Title: Protein composition of adult Yucatan minipig cartilages

Ten cartilages of hyaline, elastic and fibrous types were taken from adult Yucatan minipigs and digested with trypsin for bottom-up proteomics. Cartilage is mostly extracellular matrix of fibrillar collagens and proteoglycans, with few cells. The search used a small curated pig protein database with added collagen sequences, so coverage is limited to well-annotated proteins.

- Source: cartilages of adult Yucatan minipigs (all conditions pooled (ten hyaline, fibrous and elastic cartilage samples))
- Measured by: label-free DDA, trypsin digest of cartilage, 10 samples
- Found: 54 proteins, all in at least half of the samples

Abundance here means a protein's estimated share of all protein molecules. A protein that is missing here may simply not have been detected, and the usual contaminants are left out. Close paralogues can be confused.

- Collagen type II alpha 1 chain (COL2A1): 52%
- Alpha1 chain of type I collagen (COL1A1): 28%
- Alpha2 chain of type I collagen (COL1A2): 12%
- Collagen type III alpha 1 chain (COL3A1): 3.7%
- Collagen type XI alpha 2 chain (COL11A2): 0.37%
- Collagen type XI alpha 1 chain (COL11A1): 0.33%
- Decorin (DCN): 0.32%
- Histone H4 (P62802): 0.29%
- Hyaluronan and proteoglycan link protein 1 (HAPLN1): 0.29%
- Collagen alpha-1(IX) chain isoform 1 (COL9A1): 0.28%
- Fibromodulin (FMOD): 0.25%
- Uncharacterized protein (COL9A2): 0.24%
- Aggrecan core protein (ACAN): 0.24%
- Biglycan (BGN): 0.21%
- Lactadherin (MFGE8): 0.19%
- Collagen type V alpha 3 chain (COL5A3): 0.15%
- Aquaporin-1 (AQP1): 0.13%
- Collagen type VI alpha 2 chain (COL6A2): 0.098%
- Collagen alpha-2(V) chain (COL5A2): 0.085%
- Cartilage intermediate layer protein 1 (CILP): 0.084%
- Collagen type IV alpha 5 chain (COL4A5): 0.075%
- Collagen type V alpha 1 chain (COL5A1): 0.067%
- Hemoglobin subunit alpha (HBA): 0.065%
- Uncharacterized protein (COL6A3): 0.065%
- Uncharacterized protein (COL12A1): 0.058%
- Collagen type XVI alpha 1 chain (COL16A1): 0.055%
- Fibrillar collagen NC1 domain-containing protein (COL27A1): 0.05%
- Collagen alpha-1(IV) chain (COL4A1): 0.05%
- Vimentin (VIM): 0.041%
- Type VI collagen alpha-1 chain (COL6A1): 0.039%
- Tenascin (TNC): 0.034%
- Glyceraldehyde-3-phosphate dehydrogenase (GAPDH): 0.033%
- Actin, cytoplasmic 1 (ACTB): 0.03%
- Small ribosomal subunit protein eS26 (RPS26): 0.019%
- Collagen type IV alpha 2 chain (COL4A2): 0.017%
- Collagen IV NC1 domain-containing protein (COL4A3): 0.014%
- Clusterin (CLU): 0.0071%
- Tubulin alpha-1B chain (TUBA1B/TUBA1A): 0.007%
- Hemoglobin subunit beta (HBB): 0.0067%
- Uncharacterized protein (COL13A1): 0.0061%
- Transforming growth factor-beta-induced protein ig-h3 (TGFBI): 0.0053%
- Prelamin-A/C (LMNA): 0.0048%
- Collagen type X alpha 1 chain (COL10A1): 0.0047%
- Heat shock 70 kDa protein 1-like (HSPA1L): 0.0043%
- Annexin A2 (ANXA2): 0.003%
- Albumin (ALB): 0.0022%
- Collagen type XV alpha 1 chain (COL15A1): 0.0021%
- Phosphoglycerate kinase 1 (PGK1): 0.0015%
- Collagen alpha-1(XIV) chain isoform X2 (COL14A1): 0.0004%
- Gelsolin (GSN): 0.00038%
- Triosephosphate isomerase (TPI1): 0.00038%
- Collagen type VIII alpha 2 chain (COL8A2): 0.00031%
- V-type proton ATPase catalytic subunit A (ATP6V1A): 0.00029%
- Heat shock 70 kDa protein 1B (HSPA1B/HSPA1A): 0.00015%

Type II collagen, the signature of hyaline cartilage, leads the list, followed by type I collagen chains, which are typical of fibrocartilages such as meniscus and annulus fibrosus. Below them come type III collagen, then the minor cartilage collagens (types XI, IX, VI and V) and matrix proteoglycans and their partners: aggrecan with its hyaluronan link protein, and the small leucine-rich proteoglycans decorin, fibromodulin and biglycan. Hemoglobin and albumin appear at low levels, consistent with small amounts of blood or adjacent tissue.